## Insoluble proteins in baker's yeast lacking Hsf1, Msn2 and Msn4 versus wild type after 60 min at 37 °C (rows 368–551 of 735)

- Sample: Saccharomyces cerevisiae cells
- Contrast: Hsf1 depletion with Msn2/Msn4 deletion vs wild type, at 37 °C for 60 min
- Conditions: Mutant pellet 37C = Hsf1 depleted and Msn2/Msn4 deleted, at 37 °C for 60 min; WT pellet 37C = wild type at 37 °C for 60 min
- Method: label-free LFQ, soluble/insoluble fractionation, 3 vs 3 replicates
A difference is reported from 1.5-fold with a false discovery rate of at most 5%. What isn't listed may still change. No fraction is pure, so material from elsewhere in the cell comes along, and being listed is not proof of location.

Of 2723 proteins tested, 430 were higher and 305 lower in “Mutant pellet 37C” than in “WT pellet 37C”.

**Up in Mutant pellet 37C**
- SDS24 Protein SDS24 [P38314]	2.7x, 3/3 agree
- PYP1 Polyol phosphate phosphatase PYP1 [P53981]	2.7x, 3/3 agree
- DLD3 D-2-hydroxyglutarate--pyruvate transhydrogenase DLD3 [P39976]	2.7x, 3/3 agree
- SER1 Phosphoserine aminotransferase [P33330]	2.7x, 3/3 agree
- GLY1 Low specificity L-threonine aldolase [P37303]	2.6x, 3/3 agree
- ARO8 Aromatic/aminoadipate aminotransferase 1 [P53090]	2.6x, 3/3 agree
- CAB3 Coenzyme A biosynthesis protein 3 [P36076]	2.6x, 3/3 agree
- URE2 Transcriptional regulator URE2 [P23202]	2.6x, 3/3 agree
- PBA1 Proteasome chaperone 1 [Q05778]	2.6x, 3/3 agree
- PUP1 Proteasome subunit beta type-2 [P25043]	2.6x, 3/3 agree
- HNT1 Adenosine 5'-monophosphoramidase HNT1 [Q04344]	2.6x, 3/3 agree
- OTU1 Ubiquitin thioesterase OTU1 [P43558]	2.6x, 3/3 agree
- MCD4 GPI ethanolamine phosphate transferase 1 [P36051]	2.6x, 3/3 agree
- ERG8 Phosphomevalonate kinase [P24521]	2.6x, 3/3 agree
- RTS3 Protein phosphatase type 2A regulatory subunit RTS3 [P53289]	2.6x, 3/3 agree
- MPT5 Suppressor protein MPT5 [P39016]	2.6x, 3/3 agree
- MSN5 Protein MSN5 [P52918]	2.6x, 3/3 agree
- ARO2 Chorismate synthase ARO2 [P28777]	2.6x, 3/3 agree
- NIF3 NGG1-interacting factor 3 [P53081]	2.6x, 3/3 agree
- IMD2 Inosine-5'-monophosphate dehydrogenase 2 [P38697]	2.6x, 3/3 agree
- TOM1 E3 ubiquitin-protein ligase TOM1 [Q03280]	2.6x, 3/3 agree
- SER33 D-3-phosphoglycerate dehydrogenase 2 [P40510]	2.6x, 3/3 agree
- ADH6 NADP-dependent alcohol dehydrogenase 6 [Q04894]	2.6x, 3/3 agree
- CDC21 Thymidylate synthase [P06785]	2.6x, 3/3 agree
- DNM1 Dynamin-related protein DNM1 [P54861]	2.6x, 3/3 agree
- GCV1 Aminomethyltransferase, mitochondrial [P48015]	2.5x, 3/3 agree
- YHI9 Uncharacterized isomerase YHI9 [P38765]	2.5x, 3/3 agree
- LSC2 Succinate--CoA ligase [ADP-forming] subunit beta, mitochondrial [P53312]	2.5x, 3/3 agree
- PRE8 Proteasome subunit alpha type-2 [P23639]	2.5x, 3/3 agree
- TSC10 3-ketodihydrosphingosine reductase TSC10 [P38342]	2.5x, 3/3 agree
- YLR179C Uncharacterized protein YLR179C [Q06252]	2.5x, 3/3 agree
- SNF12 Transcription regulatory protein SNF12 [P53628]	2.5x, 3/3 agree
- CDC19 Pyruvate kinase 1 [P00549]	2.5x, 3/3 agree
- BAT2 Branched-chain-amino-acid aminotransferase, cytosolic [P47176]	2.5x, 3/3 agree
- TYW3 tRNA wybutosine-synthesizing protein 3 [P53177]	2.5x, 3/3 agree
- DUG1 Cys-Gly metallodipeptidase DUG1 [P43616]	2.5x, 3/3 agree
- TIP41 Type 2A phosphatase activator TIP41 [Q12199]	2.5x, 3/3 agree
- TY2A-C/TY2A-DR3/TY2A-GR2/… Transposon Ty2-C Gag polyprotein [P25383]	2.5x, 3/3 agree
- GPB1 Guanine nucleotide-binding protein subunit beta 1 [Q08886]	2.5x, 3/3 agree
- CDC37 Hsp90 co-chaperone Cdc37 [P06101]	2.5x, 3/3 agree
- PPH21 Serine/threonine-protein phosphatase PP2A-1 catalytic subunit [P23594]	2.5x, 3/3 agree
- MCA1 Metacaspase-1 [Q08601]	2.5x, 3/3 agree
- ADE57 Bifunctional purine biosynthetic protein ADE5,7 [P07244]	2.4x, 3/3 agree
- DSK2 Ubiquitin domain-containing protein DSK2 [P48510]	2.4x, 3/3 agree
- HOM3 Aspartokinase [P10869]	2.4x, 3/3 agree
- HMF1 Protein HMF1 [P40037]	2.4x, 3/3 agree
- GLO1 Glyoxalase I [P50107]	2.4x, 3/3 agree
- PGI1 Glucose-6-phosphate isomerase [P12709]	2.4x, 3/3 agree
- CUB1 Cu(2+) suppressing and bleomycin sensitive protein 1 [Q08977]	2.4x, 3/3 agree
- COG4 Conserved oligomeric Golgi complex subunit 4 [Q06096]	2.4x, 3/3 agree
- CCA1 CCA tRNA nucleotidyltransferase, mitochondrial [P21269]	2.4x, 3/3 agree
- PRE5 Proteasome subunit alpha type-6 [P40302]	2.4x, 3/3 agree
- ETT1 Enhancer of translation termination 1 [Q08421]	2.4x, 3/3 agree
- SEC26 Coatomer subunit beta [P41810]	2.3x, 3/3 agree
- NHP10 Non-histone protein 10 [Q03435]	2.3x, 3/3 agree
- DLD2 D-2-hydroxyglutarate--pyruvate transhydrogenase DLD2 [P46681]	2.3x, 3/3 agree
- MCM5 Minichromosome maintenance protein 5 [P29496]	2.3x, 3/3 agree
- JEM1 DnaJ-like chaperone JEM1 [P40358]	2.3x, 3/3 agree
- CAR2 Ornithine aminotransferase [P07991]	2.3x, 3/3 agree
- LYS9 Saccharopine dehydrogenase [NADP(+), L-glutamate-forming] [P38999]	2.3x, 3/3 agree
- SEC53 Phosphomannomutase [P07283]	2.3x, 3/3 agree
- ADE16 Bifunctional purine biosynthesis protein ADE16 [P54113]	2.3x, 3/3 agree
- RCK2 Serine/threonine-protein kinase RCK2 [P38623]	2.3x, 3/3 agree
- AIP1 Actin-interacting protein 1 [P46680]	2.3x, 3/3 agree
- YDL124W NADPH-dependent alpha-keto amide reductase [Q07551]	2.3x, 3/3 agree
- CDC28 Cyclin-dependent kinase 1 [P00546]	2.3x, 3/3 agree
- YMR226C NADP-dependent 3-hydroxy acid dehydrogenase [Q05016]	2.3x, 3/3 agree
- MIT1 Transcriptional regulator MIT1 [P40002]	2.3x, 3/3 agree
- LYS20 Homocitrate synthase, cytosolic isozyme [P48570]	2.3x, 3/3 agree
- INM1 Inositol monophosphatase 1 [P38710]	2.3x, 3/3 agree
- DPH6 Diphthine--ammonia ligase [Q12429]	2.3x, 3/3 agree
- LAP3 Cysteine proteinase 1, mitochondrial [Q01532]	2.3x, 3/3 agree
- CHS2 Chitin synthase 2 [P14180]	2.3x, 3/3 agree
- YBR056W Uncharacterized glycosyl hydrolase YBR056W [P38081]	2.2x, 3/3 agree
- PAN6 Pantoate--beta-alanine ligase [P40459]	2.2x, 3/3 agree
- UBP2 Ubiquitin carboxyl-terminal hydrolase 2 [Q01476]	2.2x, 3/3 agree
- FUS3 Mitogen-activated protein kinase FUS3 [P16892]	2.2x, 3/3 agree
- GPM1 Phosphoglycerate mutase 1 [P00950]	2.2x, 3/3 agree
- ERG12 Mevalonate kinase [P07277]	2.2x, 3/3 agree
- DMA1 E3 ubiquitin-protein ligase DMA1 [P38823]	2.2x, 3/3 agree
- CYS3 Cystathionine gamma-lyase [P31373]	2.2x, 3/3 agree
- TRM2 tRNA (uracil(54)-C(5))-methyltransferase [P33753]	2.2x, 3/3 agree
- MET6 5-methyltetrahydropteroyltriglutamate--homocysteine methyltransferase [P05694]	2.2x, 3/3 agree
- PBY1 Probable tubulin--tyrosine ligase PBY1 [P38254]	2.2x, 3/3 agree
- VPS29 Vacuolar protein sorting-associated protein 29 [P38759]	2.2x, 3/3 agree
- CRG1 Probable S-adenosylmethionine-dependent methyltransferase CRG1 [P38892]	2.2x, 3/3 agree
- PRE3 Proteasome subunit beta type-1 [P38624]	2.2x, 3/3 agree
- TRP5 Tryptophan synthase [P00931]	2.2x, 3/3 agree
- SAM2 S-adenosylmethionine synthase 2 [P19358]	2.2x, 3/3 agree
- TOS7 Uncharacterized membrane protein TOS7 [Q08157]	2.2x, 3/3 agree
- PAN5 2-dehydropantoate 2-reductase [P38787]	2.2x, 3/3 agree
- COG7 Conserved oligomeric Golgi complex subunit 7 [P53195]	2.2x, 3/3 agree

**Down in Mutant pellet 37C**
- RPL4A Large ribosomal subunit protein uL4A [P10664]	1.8x, 3/3 agree
- FLC1 Flavin carrier protein 1 [Q08967]	1.8x, 3/3 agree
- LSO2 Protein LSO2 [Q3E772]	1.8x, 3/3 agree
- RPL32 Large ribosomal subunit protein eL32 [P38061]	1.8x, 3/3 agree
- LSB1 LAS seventeen-binding protein 1 [P53281]	1.8x, 3/3 agree
- RPL33B Large ribosomal subunit protein eL33B [P41056]	1.8x, 3/3 agree
- RPS16B/RPS16A Small ribosomal subunit protein uS9B [P0CX52]	1.8x, 3/3 agree
- STE24 CAAX prenyl protease 1 [P47154]	1.8x, 3/3 agree
- RPL4B Large ribosomal subunit protein uL4B [P49626]	1.8x, 3/3 agree
- PHB1 Prohibitin-1 [P40961]	1.8x, 3/3 agree
- MCR1 NADH-cytochrome b5 reductase 2 [P36060]	1.8x, 3/3 agree
- RPS12 Small ribosomal subunit protein eS12 [P48589]	1.8x, 3/3 agree
- RPL25 Large ribosomal subunit protein uL23 [P04456]	1.8x, 3/3 agree
- SOD1 Superoxide dismutase [Cu-Zn] [P00445]	1.8x, 3/3 agree
- EMC5 ER membrane protein complex subunit 5 [P40540]	1.8x, 3/3 agree
- RPL43B/RPL43A Large ribosomal subunit protein eL43B [P0CX26]	1.8x, 3/3 agree
- LRO1 Phospholipid:diacylglycerol acyltransferase [P40345]	1.8x, 3/3 agree
- RRP15 Ribosomal RNA-processing protein 15 [Q06511]	1.8x, 3/3 agree
- PST2 Protoplast secreted protein 2 [Q12335]	1.8x, 3/3 agree
- SSB1 Ribosome-associated molecular chaperone SSB1 [P11484]	1.8x, 3/3 agree
- BFR1 Nuclear segregation protein BFR1 [P38934]	1.8x, 3/3 agree
- MAP1 Methionine aminopeptidase 1 [Q01662]	1.8x, 3/3 agree
- SBP1 Single-stranded nucleic acid-binding protein [P10080]	1.8x, 3/3 agree
- SLX9 Ribosome biogenesis protein SLX9 [P53251]	1.8x, 3/3 agree
- RPL26B Large ribosomal subunit protein uL24B [P53221]	1.8x, 3/3 agree
- YKL100C Probable intramembrane protease YKL100C [P34248]	1.8x, 3/3 agree
- CIC1 Proteasome-interacting protein CIC1 [P38779]	1.8x, 3/3 agree
- PAB1 Polyadenylate-binding protein, cytoplasmic and nuclear [P04147]	1.8x, 3/3 agree
- RPS11B/RPS11A Small ribosomal subunit protein uS17B [P0CX48]	1.8x, 3/3 agree
- NSA1 Ribosome biogenesis protein NSA1 [P53136]	1.8x, 3/3 agree
- RPL16A Large ribosomal subunit protein uL13A [P26784]	1.7x, 3/3 agree
- ARB1 ABC transporter ATP-binding protein ARB1 [P40024]	1.7x, 3/3 agree
- COX4 Cytochrome c oxidase subunit 4, mitochondrial [P04037]	1.7x, 3/3 agree
- UTP21 U3 small nucleolar RNA-associated protein 21 [Q06078]	1.7x, 3/3 agree
- RPA49 DNA-directed RNA polymerase I subunit RPA49 [Q01080]	1.7x, 3/3 agree
- RPS6B/RPS6A Small ribosomal subunit protein eS6B [P0CX38]	1.7x, 3/3 agree
- RPS1B Small ribosomal subunit protein eS1B [P23248]	1.7x, 3/3 agree
- PAN1 Actin cytoskeleton-regulatory complex protein PAN1 [P32521]	1.7x, 3/3 agree
- RPL17A Large ribosomal subunit protein uL22A [P05740]	1.7x, 3/3 agree
- ASK10 Activator of SKN7 protein 10 [P48361]	1.7x, 2/2 agree
- TIF6 Eukaryotic translation initiation factor 6 [Q12522]	1.7x, 3/3 agree
- ERV41 ER-derived vesicles protein ERV41 [Q04651]	1.7x, 3/3 agree
- RPS8B/RPS8A Small ribosomal subunit protein eS8B [P0CX40]	1.7x, 3/3 agree
- RPS25A/RPS25B Small ribosomal subunit protein eS25A [Q3E792]	1.7x, 3/3 agree
- RPS29B Small ribosomal subunit protein uS14B [P41058]	1.7x, 3/3 agree
- MRD1 Multiple RNA-binding domain-containing protein 1 [Q06106]	1.7x, 3/3 agree
- RPP2A Large ribosomal subunit protein P2A [P05319]	1.7x, 3/3 agree
- QCR10 Cytochrome b-c1 complex subunit 10, mitochondrial [P37299]	1.7x, 3/3 agree
- CCP1 Cytochrome c peroxidase, mitochondrial [P00431]	1.7x, 3/3 agree
- YNR021W UPF0674 endoplasmic reticulum membrane protein YNR021W [P53723]	1.7x, 3/3 agree
- CHS5 Chitin biosynthesis protein CHS5 [Q12114]	1.7x, 3/3 agree
- RPL30 Large ribosomal subunit protein eL30 [P14120]	1.7x, 3/3 agree
- HRP1 Nuclear polyadenylated RNA-binding protein 4 [Q99383]	1.7x, 3/3 agree
- POR1 Non-selective voltage-gated ion channel 1 [P04840]	1.7x, 3/3 agree
- RPS30B/RPS30A Small ribosomal subunit protein eS30B [P0CX34]	1.7x, 3/3 agree
- RPS27B/RPS27A Small ribosomal subunit protein eS27B [P38711]	1.7x, 3/3 agree
- NOP12 Nucleolar protein 12 [Q08208]	1.7x, 3/3 agree
- MDH1 Malate dehydrogenase, mitochondrial [P17505]	1.7x, 3/3 agree
- HSC82 ATP-dependent molecular chaperone HSC82 [P15108]	1.7x, 3/3 agree
- HAS1 ATP-dependent RNA helicase HAS1 [Q03532]	1.7x, 3/3 agree
- YIP4 Protein YIP4 [P53093]	1.7x, 3/3 agree
- MSC3 Meiotic sister-chromatid recombination protein 3 [Q05812]	1.7x, 3/3 agree
- ALG9 Alpha-1,2-mannosyltransferase ALG9 [P53868]	1.7x, 3/3 agree
- RPL6A Large ribosomal subunit protein eL6A [Q02326]	1.7x, 3/3 agree
- ATP14 ATP synthase subunit H, mitochondrial [Q12349]	1.7x, 3/3 agree
- CBF5 H/ACA ribonucleoprotein complex subunit CBF5 [P33322]	1.7x, 3/3 agree
- CPS1 Carboxypeptidase S [P27614]	1.7x, 3/3 agree
- CWP1 Cell wall protein CWP1 [P28319]	1.7x, 3/3 agree
- RPL24B Large ribosomal subunit protein eL24B [P24000]	1.7x, 3/3 agree
- SCS7 Ceramide very long chain fatty acid hydroxylase SCS7 [Q03529]	1.7x, 3/3 agree
- HMO1 High mobility group protein 1 [Q03973]	1.7x, 3/3 agree
- REX4 RNA exonuclease 4 [Q08237]	1.7x, 3/3 agree
- YCL012C UPF0357 protein YCL012C [Q8J0M4]	1.6x, 3/3 agree
- SHM1 Serine hydroxymethyltransferase, mitochondrial [P37292]	1.6x, 3/3 agree
- NOP1 rRNA 2'-O-methyltransferase fibrillarin [P15646]	1.6x, 3/3 agree
- RPS7A Small ribosomal subunit protein eS7A [P26786]	1.6x, 3/3 agree
- RPL27A/RPL27B Large ribosomal subunit protein eL27A [P0C2H6]	1.6x, 3/3 agree
- ERG24 Delta(14)-sterol reductase ERG24 [P32462]	1.6x, 3/3 agree
- PCS60 Oxalate--CoA ligase [P38137]	1.6x, 3/3 agree
- COX15 Heme A synthase COX15 [P40086]	1.6x, 3/3 agree
- ERP1 Protein ERP1 [Q05359]	1.6x, 3/3 agree
- SUI3 Eukaryotic translation initiation factor 2 subunit beta [P09064]	1.6x, 3/3 agree
- ZRC1 Vacuolar zinc transporter ZRC1 [P20107]	1.6x, 3/3 agree
- RPL35B/RPL35A Large ribosomal subunit protein uL29B [P0CX85]	1.6x, 3/3 agree
- RPA12 DNA-directed RNA polymerase I subunit RPA12 [P32529]	1.6x, 3/3 agree
- EMC1 ER membrane protein complex subunit 1 [P25574]	1.6x, 3/3 agree
- SSH1 Sec sixty-one protein homolog [P38353]	1.6x, 3/3 agree
- NDC1 Nucleoporin NDC1 [P32500]	1.6x, 3/3 agree
- MTR4 ATP-dependent RNA helicase DOB1 [P47047]	1.6x, 3/3 agree
- GTT1 Glutathione S-transferase 1 [P40582]	1.6x, 3/3 agree
- YRA1 RNA annealing protein YRA1 [Q12159]	1.6x, 3/3 agree
- RPS10A/RPS10B Small ribosomal subunit protein eS10A [Q08745]	1.6x, 3/3 agree